Title: Proteins co-purifying with FLAG-tagged Cdc48 from Saccharomyces cerevisiae at 48 hours of growth

Cdc48 carrying a C-terminal FLAG tag was immunoprecipitated from yeast lysates after 48 hours of growth, in early stationary phase, and the same anti-FLAG pull-down was run on the untagged parental strain BY4741 to mark background binders. Cdc48 works with adaptor cofactors such as the Ufd1–Npl4 heterodimer and UBX-domain proteins to extract ubiquitinated substrates for degradation.

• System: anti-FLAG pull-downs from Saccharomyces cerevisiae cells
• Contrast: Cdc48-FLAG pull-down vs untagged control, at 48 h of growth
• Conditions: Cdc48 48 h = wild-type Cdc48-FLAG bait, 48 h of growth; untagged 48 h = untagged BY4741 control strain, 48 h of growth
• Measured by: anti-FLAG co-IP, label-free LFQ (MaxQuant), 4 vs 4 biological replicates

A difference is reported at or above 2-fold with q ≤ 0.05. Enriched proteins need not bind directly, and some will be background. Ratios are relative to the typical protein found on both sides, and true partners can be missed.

Of 739 proteins compared, 26 were enriched.

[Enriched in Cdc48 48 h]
• Cell division control protein 48 (CDC48); 740×, 4/4 agree, q=2e-12
• NADH-cytochrome b5 reductase 1 (CBR1); 6.9×, 4/4 agree, q=8e-07
• Thiamine thiazole synthase (THI4); 5.3×, 4/4 agree, q=0.0001
• Ubiquitin-ribosomal protein eS31 fusion protein (RPS31); 4.7×, 4/4 agree, q=8e-07
• Phosphoenolpyruvate carboxykinase (ATP) (PCK1); 4.1×, 4/4 agree, q=0.0008
• Cytochrome b-c1 complex subunit 2, mitochondrial (QCR2); 3.2×, 4/4 agree, q=0.002
• Sterol 24-C-methyltransferase ERG6 (ERG6); 2.6×, 4/4 agree, q=0.002
• Non-selective voltage-gated ion channel 1 (POR1); 2.4×, 4/4 agree, q=0.01
• ATP synthase subunit beta, mitochondrial (ATP2); 2.4×, 4/4 agree, q=0.0008
• ATP synthase subunit H, mitochondrial (ATP14); 2.4×, 4/4 agree, q=0.02
• Inositol-3-phosphate synthase (INO1); 2.4×, 4/4 agree, q=0.002
• Cytochrome c oxidase subunit 4, mitochondrial (COX4); 2.3×, 4/4 agree, q=0.009
• Glutathione S-transferase 1 (GTT1); 2.3×, 4/4 agree, q=0.05
• Dolichyl-phosphate-mannose--protein mannosyltransferase 2 (PMT2); 2.2×, 2/2 agree, q=0.01
• Heat shock protein SSA4 (SSA4); 2.2×, 4/4 agree, q=0.01
• ATP synthase subunit 4, mitochondrial (ATP4); 2.2×, 4/4 agree, q=0.001
• Proteasome subunit beta type-1 (PRE3); 2.1×, 3/3 agree, q=0.03
• Heat shock protein SSA3 (SSA3); 2.1×, 3/3 agree, q=0.04
• Heat shock protein SSA1 (SSA1); 2.1×, 4/4 agree, q=0.002
• ATP synthase subunit alpha, mitochondrial (ATP1); 2×, 4/4 agree, q=0.006

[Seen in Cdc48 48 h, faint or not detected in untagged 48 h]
• Nuclear protein localization protein 4 (NPL4); 4/4 replicates
• Ubiquitin fusion degradation protein 1 (UFD1); 4/4 replicates
• UBX domain-containing protein 2 (UBX2); 4/4 replicates
• Ubiquitin thioesterase OTU1 (OTU1); 4/4 replicates
• Putative mitochondrial carnitine O-acetyltransferase (YAT1); 4/4 replicates
• Protein EMP47 (EMP47); 4/4 replicates

The canonical Cdc48 partners NPL4, UFD1, UBX2 and the deubiquitinase OTU1 were detected only with the tagged bait. Mitochondrial respiratory proteins (ATP synthase subunits, QCR2, COX4) and Hsp70s are also enriched, but such abundant proteins can bind beads nonspecifically, so their enrichment is weaker evidence of direct interaction.